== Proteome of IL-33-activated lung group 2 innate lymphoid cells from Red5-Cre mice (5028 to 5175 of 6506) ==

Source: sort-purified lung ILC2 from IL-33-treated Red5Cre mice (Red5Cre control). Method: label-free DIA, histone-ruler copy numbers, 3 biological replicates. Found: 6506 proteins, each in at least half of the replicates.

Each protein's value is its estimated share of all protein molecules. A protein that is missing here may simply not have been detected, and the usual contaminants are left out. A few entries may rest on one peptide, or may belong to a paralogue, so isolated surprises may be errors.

{"Rank": 5028, "Gene name": "Golgb1", "Accession": "E9PVZ8", "Protein name": "Golgi autoantigen, golgin subfamily b, macrogolgin 1", "Share (ppm)": 0.58, "Found in": "3/3"}
{"Rank": 5029, "Gene name": "Nbas", "Accession": "E9Q411", "Protein name": "Neuroblastoma-amplified sequence", "Share (ppm)": 0.58, "Found in": "3/3"}
{"Rank": 5030, "Gene name": "Kctd17", "Accession": "E0CYD2", "Protein name": "Potassium channel tetramerisation domain-containing 17", "Share (ppm)": 0.58, "Found in": "3/3"}
{"Rank": 5031, "Gene name": "Ppp1r35", "Accession": "Q9D8C8", "Protein name": "Protein phosphatase 1 regulatory subunit 35", "Share (ppm)": 0.58, "Found in": "3/3"}
{"Rank": 5032, "Gene name": "Pank4", "Accession": "Q80YV4", "Protein name": "4'-phosphopantetheine phosphatase", "Share (ppm)": 0.58, "Found in": "3/3"}
{"Rank": 5033, "Gene name": "Nadk", "Accession": "P58058", "Protein name": "NAD kinase", "Share (ppm)": 0.58, "Found in": "3/3"}
{"Rank": 5034, "Gene name": "Med10", "Accession": "Q9CXU0", "Protein name": "Mediator of RNA polymerase II transcription subunit 10", "Share (ppm)": 0.58, "Found in": "3/3"}
{"Rank": 5035, "Gene name": "Ankrd17", "Accession": "Q99NH0", "Protein name": "Ankyrin repeat domain-containing protein 17", "Share (ppm)": 0.58, "Found in": "3/3"}
{"Rank": 5036, "Gene name": "Zfand1", "Accession": "Q8BFR6", "Protein name": "AN1-type zinc finger protein 1", "Share (ppm)": 0.58, "Found in": "3/3"}
{"Rank": 5037, "Gene name": "Pdlim7", "Accession": "Q3TJD7", "Protein name": "PDZ and LIM domain protein 7", "Share (ppm)": 0.58, "Found in": "3/3"}
{"Rank": 5038, "Gene name": "Spata13", "Accession": "Q5DU57", "Protein name": "Spermatogenesis-associated protein 13", "Share (ppm)": 0.58, "Found in": "3/3"}
{"Rank": 5039, "Gene name": "Man2a2", "Accession": "Q8BRK9", "Protein name": "Alpha-mannosidase 2x", "Share (ppm)": 0.58, "Found in": "3/3"}
{"Rank": 5040, "Gene name": "Zfx", "Accession": "P17012", "Protein name": "Zinc finger X-chromosomal protein", "Share (ppm)": 0.58, "Found in": "3/3"}
{"Rank": 5041, "Gene name": "Tyw1", "Accession": "Q8BJM7", "Protein name": "S-adenosyl-L-methionine-dependent tRNA 4-demethylwyosine synthase TYW1", "Share (ppm)": 0.58, "Found in": "3/3"}
{"Rank": 5042, "Gene name": "Adam17", "Accession": "Q9Z0F8", "Protein name": "Disintegrin and metalloproteinase domain-containing protein 17", "Share (ppm)": 0.58, "Found in": "3/3"}
{"Rank": 5043, "Gene name": "Etnk1", "Accession": "Q9D4V0", "Protein name": "Ethanolamine kinase 1", "Share (ppm)": 0.57, "Found in": "3/3"}
{"Rank": 5044, "Gene name": "Taf9b", "Accession": "Q6NZA9", "Protein name": "Transcription initiation factor TFIID subunit 9B", "Share (ppm)": 0.57, "Found in": "3/3"}
{"Rank": 5045, "Gene name": "Accs", "Accession": "A2AIG8", "Protein name": "1-aminocyclopropane-1-carboxylate synthase-like protein 1", "Share (ppm)": 0.57, "Found in": "3/3"}
{"Rank": 5046, "Gene name": "Dennd1b", "Accession": "Q3U1T9", "Protein name": "DENN domain-containing protein 1B", "Share (ppm)": 0.57, "Found in": "3/3"}
{"Rank": 5047, "Gene name": "Pecam1", "Accession": "Q08481", "Protein name": "Platelet endothelial cell adhesion molecule", "Share (ppm)": 0.57, "Found in": "3/3"}
{"Rank": 5048, "Gene name": "Bag4", "Accession": "Q8CI61", "Protein name": "BAG family molecular chaperone regulator 4", "Share (ppm)": 0.57, "Found in": "3/3"}
{"Rank": 5049, "Gene name": "Cox17", "Accession": "P56394", "Protein name": "Cytochrome c oxidase copper chaperone", "Share (ppm)": 0.57, "Found in": "2/3"}
{"Rank": 5050, "Gene name": "Cand2", "Accession": "Q6ZQ73", "Protein name": "Cullin-associated NEDD8-dissociated protein 2", "Share (ppm)": 0.57, "Found in": "3/3"}
{"Rank": 5051, "Gene name": "Trmu", "Accession": "Q9DAT5", "Protein name": "Mitochondrial tRNA-specific 2-thiouridylase 1", "Share (ppm)": 0.57, "Found in": "3/3"}
{"Rank": 5052, "Gene name": "Prkcb", "Accession": "P68404", "Protein name": "Protein kinase C beta type", "Share (ppm)": 0.57, "Found in": "3/3"}
{"Rank": 5053, "Gene name": "Ubac1", "Accession": "Q8VDI7", "Protein name": "Ubiquitin-associated domain-containing protein 1", "Share (ppm)": 0.57, "Found in": "3/3"}
{"Rank": 5054, "Gene name": "Tspan8", "Accession": "Q8R3G9", "Protein name": "Tetraspanin-8", "Share (ppm)": 0.57, "Found in": "3/3"}
{"Rank": 5055, "Gene name": "Haus7", "Accession": "Q8BKT8", "Protein name": "HAUS augmin-like complex subunit 7", "Share (ppm)": 0.57, "Found in": "3/3"}
{"Rank": 5056, "Gene name": "Rbks", "Accession": "Q8R1Q9", "Protein name": "Ribokinase", "Share (ppm)": 0.56, "Found in": "3/3"}
{"Rank": 5057, "Gene name": "Stom", "Accession": "P54116", "Protein name": "Stomatin", "Share (ppm)": 0.56, "Found in": "3/3"}
{"Rank": 5058, "Gene name": "Cdkn2c", "Accession": "Q60772", "Protein name": "Cyclin-dependent kinase 4 inhibitor C", "Share (ppm)": 0.56, "Found in": "3/3"}
{"Rank": 5059, "Gene name": "Cdk2ap1", "Accession": "O35207", "Protein name": "Cyclin-dependent kinase 2-associated protein 1", "Share (ppm)": 0.56, "Found in": "3/3"}
{"Rank": 5060, "Gene name": "Mios", "Accession": "Q8VE19", "Protein name": "GATOR2 complex protein MIOS", "Share (ppm)": 0.56, "Found in": "3/3"}
{"Rank": 5061, "Gene name": "Naip2", "Accession": "Q9QUK4", "Protein name": "Baculoviral IAP repeat-containing protein 1b", "Share (ppm)": 0.56, "Found in": "3/3"}
{"Rank": 5062, "Gene name": "Nagpa", "Accession": "Q8BJ48", "Protein name": "N-acetylglucosamine-1-phosphodiester alpha-N-acetylglucosaminidase", "Share (ppm)": 0.56, "Found in": "3/3"}
{"Rank": 5063, "Gene name": "Hmgn3", "Accession": "Q9DCB1", "Protein name": "High mobility group nucleosome-binding domain-containing protein 3", "Share (ppm)": 0.56, "Found in": "2/3"}
{"Rank": 5064, "Gene name": "Cd70", "Accession": "O55237", "Protein name": "CD70 antigen", "Share (ppm)": 0.56, "Found in": "3/3"}
{"Rank": 5065, "Gene name": "Mrpl42", "Accession": "Q9CPV3", "Protein name": "Large ribosomal subunit protein mL42", "Share (ppm)": 0.56, "Found in": "3/3"}
{"Rank": 5066, "Gene name": "Txnip", "Accession": "Q8BG60", "Protein name": "Thioredoxin-interacting protein", "Share (ppm)": 0.56, "Found in": "3/3"}
{"Rank": 5067, "Gene name": "Stx18", "Accession": "Q8VDS8", "Protein name": "Syntaxin-18", "Share (ppm)": 0.56, "Found in": "3/3"}
{"Rank": 5068, "Gene name": "Rpap1", "Accession": "Q80TE0", "Protein name": "RNA polymerase II-associated protein 1", "Share (ppm)": 0.56, "Found in": "3/3"}
{"Rank": 5069, "Gene name": "Pde3b", "Accession": "Q61409", "Protein name": "cGMP-inhibited 3',5'-cyclic phosphodiesterase 3B", "Share (ppm)": 0.56, "Found in": "3/3"}
{"Rank": 5070, "Gene name": "Arsa", "Accession": "P50428", "Protein name": "Arylsulfatase A", "Share (ppm)": 0.56, "Found in": "3/3"}
{"Rank": 5071, "Gene name": "Nudt19", "Accession": "P11930", "Protein name": "Acyl-coenzyme A diphosphatase NUDT19", "Share (ppm)": 0.56, "Found in": "3/3"}
{"Rank": 5072, "Gene name": "Zbtb1", "Accession": "Q91VL9", "Protein name": "Zinc finger and BTB domain-containing protein 1", "Share (ppm)": 0.55, "Found in": "3/3"}
{"Rank": 5073, "Gene name": "Ubash3b", "Accession": "Q8BGG7", "Protein name": "Ubiquitin-associated and SH3 domain-containing protein B", "Share (ppm)": 0.55, "Found in": "3/3"}
{"Rank": 5074, "Gene name": "Cdyl", "Accession": "Q9WTK2", "Protein name": "Chromodomain Y-like protein", "Share (ppm)": 0.55, "Found in": "3/3"}
{"Rank": 5075, "Gene name": "Wdr81", "Accession": "Q5ND34", "Protein name": "WD repeat-containing protein 81", "Share (ppm)": 0.55, "Found in": "3/3"}
{"Rank": 5076, "Gene name": "Vps37a", "Accession": "Q8CHS8", "Protein name": "Vacuolar protein sorting-associated protein 37A", "Share (ppm)": 0.55, "Found in": "3/3"}
{"Rank": 5077, "Gene name": "Phc2", "Accession": "Q9QWH1", "Protein name": "Polyhomeotic-like protein 2", "Share (ppm)": 0.55, "Found in": "3/3"}
{"Rank": 5078, "Gene name": "Znf668", "Accession": "Q8K2R5", "Protein name": "Zinc finger protein 668", "Share (ppm)": 0.55, "Found in": "3/3"}
{"Rank": 5079, "Gene name": "Clcn4", "Accession": "Q61418", "Protein name": "H(+)/Cl(-) exchange transporter 4", "Share (ppm)": 0.55, "Found in": "3/3"}
{"Rank": 5080, "Gene name": "Fbrs", "Accession": "Q8R089", "Protein name": "Probable fibrosin-1", "Share (ppm)": 0.55, "Found in": "3/3"}
{"Rank": 5081, "Gene name": "Rsrc2", "Accession": "A2RTL5", "Protein name": "Arginine/serine-rich coiled-coil protein 2", "Share (ppm)": 0.55, "Found in": "2/3"}
{"Rank": 5082, "Gene name": "Map2k7", "Accession": "Q8CE90", "Protein name": "Dual specificity mitogen-activated protein kinase kinase 7", "Share (ppm)": 0.54, "Found in": "3/3"}
{"Rank": 5083, "Gene name": "Agpat2", "Accession": "Q8K3K7", "Protein name": "1-acyl-sn-glycerol-3-phosphate acyltransferase beta", "Share (ppm)": 0.54, "Found in": "3/3"}
{"Rank": 5084, "Gene name": "Trip4", "Accession": "Q9QXN3", "Protein name": "Activating signal cointegrator 1", "Share (ppm)": 0.54, "Found in": "3/3"}
{"Rank": 5085, "Gene name": "Zwilch", "Accession": "Q8R060", "Protein name": "Protein zwilch homolog", "Share (ppm)": 0.54, "Found in": "3/3"}
{"Rank": 5086, "Gene name": "L2hgdh", "Accession": "Q91YP0", "Protein name": "L-2-hydroxyglutarate dehydrogenase, mitochondrial", "Share (ppm)": 0.54, "Found in": "3/3"}
{"Rank": 5087, "Gene name": "Nubpl", "Accession": "Q9CWD8", "Protein name": "Iron-sulfur cluster transfer protein NUBPL", "Share (ppm)": 0.54, "Found in": "3/3"}
{"Rank": 5088, "Gene name": "Nudt18", "Accession": "Q3U2V3", "Protein name": "8-oxo-dGDP phosphatase NUDT18", "Share (ppm)": 0.54, "Found in": "3/3"}
{"Rank": 5089, "Gene name": "Dennd1a", "Accession": "Q8K382", "Protein name": "DENN domain-containing protein 1A", "Share (ppm)": 0.54, "Found in": "3/3"}
{"Rank": 5090, "Gene name": "Tmem50a", "Accession": "Q9CXL1", "Protein name": "Transmembrane protein 50A", "Share (ppm)": 0.54, "Found in": "2/3"}
{"Rank": 5091, "Gene name": "Dcp2", "Accession": "Q9CYC6", "Protein name": "m7GpppN-mRNA hydrolase", "Share (ppm)": 0.54, "Found in": "3/3"}
{"Rank": 5092, "Gene name": "Dcp1b", "Accession": "Q3U564", "Protein name": "mRNA-decapping enzyme 1B", "Share (ppm)": 0.54, "Found in": "3/3"}
{"Rank": 5093, "Gene name": "Pus7l", "Accession": "Q8CE46", "Protein name": "Pseudouridylate synthase PUS7L", "Share (ppm)": 0.54, "Found in": "3/3"}
{"Rank": 5094, "Gene name": "Mafk", "Accession": "Q61827", "Protein name": "Transcription factor MafK", "Share (ppm)": 0.54, "Found in": "3/3"}
{"Rank": 5095, "Gene name": "Cnot4", "Accession": "Q8BT14", "Protein name": "CCR4-NOT transcription complex subunit 4", "Share (ppm)": 0.53, "Found in": "3/3"}
{"Rank": 5096, "Gene name": "Znfx1", "Accession": "Q8R151", "Protein name": "NFX1-type zinc finger-containing protein 1", "Share (ppm)": 0.53, "Found in": "3/3"}
{"Rank": 5097, "Gene name": "Mgst1", "Accession": "Q91VS7", "Protein name": "Microsomal glutathione S-transferase 1", "Share (ppm)": 0.53, "Found in": "3/3"}
{"Rank": 5098, "Gene name": "Nherf2", "Accession": "Q9JHL1", "Protein name": "Na(+)/H(+) exchange regulatory cofactor NHE-RF2", "Share (ppm)": 0.53, "Found in": "3/3"}
{"Rank": 5099, "Gene name": "N4bp2l1", "Accession": "Q3V2Q8", "Protein name": "NEDD4-binding protein 2-like 1", "Share (ppm)": 0.53, "Found in": "3/3"}
{"Rank": 5100, "Gene name": "Col1a1", "Accession": "P11087", "Protein name": "Collagen alpha-1(I) chain", "Share (ppm)": 0.53, "Found in": "3/3"}
{"Rank": 5101, "Gene name": "Cep192", "Accession": "E9Q4Y4", "Protein name": "Centrosomal protein 192", "Share (ppm)": 0.53, "Found in": "3/3"}
{"Rank": 5102, "Gene name": "Aftph", "Accession": "Q80WT5", "Protein name": "Aftiphilin", "Share (ppm)": 0.53, "Found in": "3/3"}
{"Rank": 5103, "Gene name": "Mybphl", "Accession": "Q5FW53", "Protein name": "Myosin-binding protein H-like", "Share (ppm)": 0.53, "Found in": "3/3"}
{"Rank": 5104, "Gene name": "Ganc", "Accession": "Q8BVW0", "Protein name": "Neutral alpha-glucosidase C", "Share (ppm)": 0.53, "Found in": "3/3"}
{"Rank": 5105, "Gene name": "Siae", "Accession": "P70665", "Protein name": "Sialate O-acetylesterase", "Share (ppm)": 0.52, "Found in": "3/3"}
{"Rank": 5106, "Gene name": "Vti1a", "Accession": "O89116", "Protein name": "Vesicle transport through interaction with t-SNAREs homolog 1A", "Share (ppm)": 0.52, "Found in": "3/3"}
{"Rank": 5107, "Gene name": "Dipk1a", "Accession": "Q9D6I7", "Protein name": "Divergent protein kinase domain 1A", "Share (ppm)": 0.52, "Found in": "3/3"}
{"Rank": 5108, "Gene name": "Uri1", "Accession": "Q3TLD5", "Protein name": "Unconventional prefoldin RPB5 interactor", "Share (ppm)": 0.52, "Found in": "3/3"}
{"Rank": 5109, "Gene name": "Rybp", "Accession": "Q8CCI5", "Protein name": "RING1 and YY1-binding protein", "Share (ppm)": 0.52, "Found in": "3/3"}
{"Rank": 5110, "Gene name": "Adam19", "Accession": "O35674", "Protein name": "Disintegrin and metalloproteinase domain-containing protein 19", "Share (ppm)": 0.52, "Found in": "3/3"}
{"Rank": 5111, "Gene name": "Rab2b", "Accession": "P59279", "Protein name": "Ras-related protein Rab-2B", "Share (ppm)": 0.52, "Found in": "3/3"}
{"Rank": 5112, "Gene name": "Zc3h7b", "Accession": "F8VPP8", "Protein name": "Zinc finger CCCH type-containing 7B", "Share (ppm)": 0.52, "Found in": "3/3"}
{"Rank": 5113, "Gene name": "Pmm1", "Accession": "O35621", "Protein name": "Phosphomannomutase 1", "Share (ppm)": 0.52, "Found in": "3/3"}
{"Rank": 5114, "Gene name": "Rnf115", "Accession": "Q9D0C1", "Protein name": "E3 ubiquitin-protein ligase RNF115", "Share (ppm)": 0.52, "Found in": "3/3"}
{"Rank": 5115, "Gene name": "Ap5m1", "Accession": "Q8BJ63", "Protein name": "AP-5 complex subunit mu-1", "Share (ppm)": 0.52, "Found in": "3/3"}
{"Rank": 5116, "Gene name": "Mug1/Mug2", "Accession": "P28665", "Protein name": "Murinoglobulin-1", "Share (ppm)": 0.52, "Found in": "3/3"}
{"Rank": 5117, "Gene name": "Kmo", "Accession": "Q91WN4", "Protein name": "Kynurenine 3-monooxygenase", "Share (ppm)": 0.52, "Found in": "3/3"}
{"Rank": 5118, "Gene name": "Gpr171", "Accession": "Q8BG55", "Protein name": "G-protein coupled receptor 171", "Share (ppm)": 0.52, "Found in": "3/3"}
{"Rank": 5119, "Gene name": "Atf2", "Accession": "P16951", "Protein name": "Cyclic AMP-dependent transcription factor ATF-2", "Share (ppm)": 0.52, "Found in": "3/3"}
{"Rank": 5120, "Gene name": "Rbm43", "Accession": "Q99J64", "Protein name": "RNA-binding protein 43", "Share (ppm)": 0.52, "Found in": "3/3"}
{"Rank": 5121, "Gene name": "Dcaf5", "Accession": "Q80T85", "Protein name": "DDB1- and CUL4-associated factor 5", "Share (ppm)": 0.52, "Found in": "3/3"}
{"Rank": 5122, "Gene name": "Tfeb", "Accession": "Q9R210", "Protein name": "Transcription factor EB", "Share (ppm)": 0.52, "Found in": "3/3"}
{"Rank": 5123, "Gene name": "Trim26", "Accession": "Q99PN3", "Protein name": "Tripartite motif-containing protein 26", "Share (ppm)": 0.52, "Found in": "3/3"}
{"Rank": 5124, "Gene name": "Retreg3", "Accession": "Q9CQV4", "Protein name": "Reticulophagy regulator 3", "Share (ppm)": 0.51, "Found in": "3/3"}
{"Rank": 5125, "Gene name": "Smarcad1", "Accession": "Q04692", "Protein name": "SWI/SNF-related matrix-associated actin-dependent regulator of chromatin subfamily A containing DEAD/H box 1", "Share (ppm)": 0.51, "Found in": "3/3"}
{"Rank": 5126, "Gene name": "Itpk1", "Accession": "Q8BYN3", "Protein name": "Inositol-tetrakisphosphate 1-kinase", "Share (ppm)": 0.51, "Found in": "3/3"}
{"Rank": 5127, "Gene name": "Psme4", "Accession": "Q5SSW2", "Protein name": "Proteasome activator complex subunit 4", "Share (ppm)": 0.51, "Found in": "3/3"}
{"Rank": 5128, "Gene name": "Msl1", "Accession": "Q6PDM1", "Protein name": "Male-specific lethal 1 homolog", "Share (ppm)": 0.51, "Found in": "3/3"}
{"Rank": 5129, "Gene name": "Gda", "Accession": "Q9R111", "Protein name": "Guanine deaminase", "Share (ppm)": 0.51, "Found in": "3/3"}
{"Rank": 5130, "Gene name": "Slc25a46", "Accession": "Q9CQS4", "Protein name": "Mitochondrial outer membrane protein SLC25A46", "Share (ppm)": 0.51, "Found in": "3/3"}
{"Rank": 5131, "Gene name": "Map3k2", "Accession": "Q61083", "Protein name": "Mitogen-activated protein kinase kinase kinase 2", "Share (ppm)": 0.51, "Found in": "3/3"}
{"Rank": 5132, "Gene name": "Nfatc3", "Accession": "P97305", "Protein name": "Nuclear factor of activated T-cells, cytoplasmic 3", "Share (ppm)": 0.51, "Found in": "3/3"}
{"Rank": 5133, "Gene name": "Gbe1", "Accession": "Q9D6Y9", "Protein name": "1,4-alpha-glucan-branching enzyme", "Share (ppm)": 0.51, "Found in": "3/3"}
{"Rank": 5134, "Gene name": "Dmac2", "Accession": "Q9D7K5", "Protein name": "Distal membrane-arm assembly complex protein 2", "Share (ppm)": 0.51, "Found in": "3/3"}
{"Rank": 5135, "Gene name": "Rai1", "Accession": "Q61818", "Protein name": "Retinoic acid-induced protein 1", "Share (ppm)": 0.51, "Found in": "3/3"}
{"Rank": 5136, "Gene name": "Tusc3", "Accession": "Q8BTV1", "Protein name": "Dolichyl-diphosphooligosaccharide--protein glycosyltransferase subunit TUSC3", "Share (ppm)": 0.51, "Found in": "3/3"}
{"Rank": 5137, "Gene name": "P2rx7", "Accession": "Q9Z1M0", "Protein name": "P2X purinoceptor 7", "Share (ppm)": 0.51, "Found in": "3/3"}
{"Rank": 5138, "Gene name": "Gatc", "Accession": "Q8CBY0", "Protein name": "Glutamyl-tRNA(Gln) amidotransferase subunit C, mitochondrial", "Share (ppm)": 0.5, "Found in": "3/3"}
{"Rank": 5139, "Gene name": "Tnfsf14", "Accession": "Q9QYH9", "Protein name": "Tumor necrosis factor ligand superfamily member 14", "Share (ppm)": 0.5, "Found in": "3/3"}
{"Rank": 5140, "Gene name": "Ppp2r2d", "Accession": "Q925E7", "Protein name": "Serine/threonine-protein phosphatase 2A 55 kDa regulatory subunit B delta isoform", "Share (ppm)": 0.5, "Found in": "3/3"}
{"Rank": 5141, "Gene name": "Akr1c18", "Accession": "Q8K023", "Protein name": "Aldo-keto reductase family 1 member C18", "Share (ppm)": 0.5, "Found in": "3/3"}
{"Rank": 5142, "Gene name": "Fbxl15", "Accession": "Q91W61", "Protein name": "F-box/LRR-repeat protein 15", "Share (ppm)": 0.5, "Found in": "3/3"}
{"Rank": 5143, "Gene name": "Cntn1", "Accession": "P12960", "Protein name": "Contactin-1", "Share (ppm)": 0.5, "Found in": "3/3"}
{"Rank": 5144, "Gene name": "Sft2d3", "Accession": "Q9CSV6", "Protein name": "Vesicle transport protein SFT2C", "Share (ppm)": 0.5, "Found in": "3/3"}
{"Rank": 5145, "Gene name": "Rnf123", "Accession": "Q5XPI3", "Protein name": "E3 ubiquitin-protein ligase RNF123", "Share (ppm)": 0.5, "Found in": "3/3"}
{"Rank": 5146, "Gene name": "Tmem35b", "Accession": "Q3U0Y2", "Protein name": "Transmembrane protein 35B", "Share (ppm)": 0.5, "Found in": "3/3"}
{"Rank": 5147, "Gene name": "Dnaaf5", "Accession": "B9EJR8", "Protein name": "Dynein axonemal assembly factor 5", "Share (ppm)": 0.5, "Found in": "3/3"}
{"Rank": 5148, "Gene name": "Dpp8", "Accession": "Q80YA7", "Protein name": "Dipeptidyl peptidase 8", "Share (ppm)": 0.5, "Found in": "3/3"}
{"Rank": 5149, "Gene name": "Cdk12", "Accession": "Q14AX6", "Protein name": "Cyclin-dependent kinase 12", "Share (ppm)": 0.5, "Found in": "3/3"}
{"Rank": 5150, "Gene name": "Ccdc97", "Accession": "Q9DBT3", "Protein name": "Coiled-coil domain-containing protein 97", "Share (ppm)": 0.5, "Found in": "3/3"}
{"Rank": 5151, "Gene name": "Fga", "Accession": "E9PV24", "Protein name": "Fibrinogen alpha chain", "Share (ppm)": 0.49, "Found in": "3/3"}
{"Rank": 5152, "Gene name": "Bcl2l11", "Accession": "O54918", "Protein name": "Bcl-2-like protein 11", "Share (ppm)": 0.49, "Found in": "3/3"}
{"Rank": 5153, "Gene name": "Foxk2", "Accession": "Q3UCQ1", "Protein name": "Forkhead box protein K2", "Share (ppm)": 0.49, "Found in": "3/3"}
{"Rank": 5154, "Gene name": "Rnf14", "Accession": "Q9JI90", "Protein name": "E3 ubiquitin-protein ligase RNF14", "Share (ppm)": 0.49, "Found in": "3/3"}
{"Rank": 5155, "Gene name": "Thap12", "Accession": "Q9CUX1", "Protein name": "52 kDa repressor of the inhibitor of the protein kinase", "Share (ppm)": 0.49, "Found in": "3/3"}
{"Rank": 5156, "Gene name": "Exd2", "Accession": "Q8VEG4", "Protein name": "Exonuclease 3'-5' domain-containing protein 2", "Share (ppm)": 0.49, "Found in": "3/3"}
{"Rank": 5157, "Gene name": "Grn", "Accession": "P28798", "Protein name": "Progranulin", "Share (ppm)": 0.49, "Found in": "3/3"}
{"Rank": 5158, "Gene name": "Myl9", "Accession": "Q9CQ19", "Protein name": "Myosin regulatory light polypeptide 9", "Share (ppm)": 0.49, "Found in": "2/3"}
{"Rank": 5159, "Gene name": "Tcp11l2", "Accession": "Q8K1H7", "Protein name": "T-complex protein 11-like protein 2", "Share (ppm)": 0.49, "Found in": "3/3"}
{"Rank": 5160, "Gene name": "Pigx", "Accession": "Q99LV7", "Protein name": "GPI alpha-1,4-mannosyltransferase I, stabilizing subunit", "Share (ppm)": 0.49, "Found in": "3/3"}
{"Rank": 5161, "Gene name": "Kctd18", "Accession": "E0CZ26", "Protein name": "Potassium channel tetramerisation domain-containing 18", "Share (ppm)": 0.49, "Found in": "3/3"}
{"Rank": 5162, "Gene name": "Tiam1", "Accession": "Q60610", "Protein name": "Rho guanine nucleotide exchange factor TIAM1", "Share (ppm)": 0.49, "Found in": "3/3"}
{"Rank": 5163, "Gene name": "Tmem205", "Accession": "Q91XE8", "Protein name": "Transmembrane protein 205", "Share (ppm)": 0.49, "Found in": "3/3"}
{"Rank": 5164, "Gene name": "Nkap", "Accession": "Q9D0F4", "Protein name": "NF-kappa-B-activating protein", "Share (ppm)": 0.48, "Found in": "3/3"}
{"Rank": 5165, "Gene name": "Smim8", "Accession": "Q9CQQ0", "Protein name": "Small integral membrane protein 8", "Share (ppm)": 0.48, "Found in": "2/3"}
{"Rank": 5166, "Gene name": "Wrap53", "Accession": "Q8VC51", "Protein name": "Telomerase Cajal body protein 1", "Share (ppm)": 0.48, "Found in": "3/3"}
{"Rank": 5167, "Gene name": "Atp6ap2", "Accession": "Q9CYN9", "Protein name": "Renin receptor", "Share (ppm)": 0.48, "Found in": "3/3"}
{"Rank": 5168, "Gene name": "Bag3", "Accession": "Q9JLV1", "Protein name": "BAG family molecular chaperone regulator 3", "Share (ppm)": 0.48, "Found in": "3/3"}
{"Rank": 5169, "Gene name": "Rpp40", "Accession": "Q8R1F9", "Protein name": "Ribonuclease P protein subunit p40", "Share (ppm)": 0.48, "Found in": "3/3"}
{"Rank": 5170, "Gene name": "Adck5", "Accession": "Q80V03", "Protein name": "Uncharacterized aarF domain-containing protein kinase 5", "Share (ppm)": 0.48, "Found in": "3/3"}
{"Rank": 5171, "Gene name": "Usp16", "Accession": "Q99LG0", "Protein name": "Ubiquitin carboxyl-terminal hydrolase 16", "Share (ppm)": 0.48, "Found in": "3/3"}
{"Rank": 5172, "Gene name": "Usb1", "Accession": "Q91W78", "Protein name": "U6 snRNA phosphodiesterase 1", "Share (ppm)": 0.48, "Found in": "3/3"}
{"Rank": 5173, "Gene name": "Parpbp", "Accession": "Q6IRT3", "Protein name": "PCNA-interacting partner", "Share (ppm)": 0.48, "Found in": "3/3"}
{"Rank": 5174, "Gene name": "Mycbp2", "Accession": "Q7TPH6", "Protein name": "E3 ubiquitin-protein ligase MYCBP2", "Share (ppm)": 0.48, "Found in": "3/3"}
{"Rank": 5175, "Gene name": "Col4a2", "Accession": "P08122", "Protein name": "Collagen alpha-2(IV) chain", "Share (ppm)": 0.48, "Found in": "3/3"}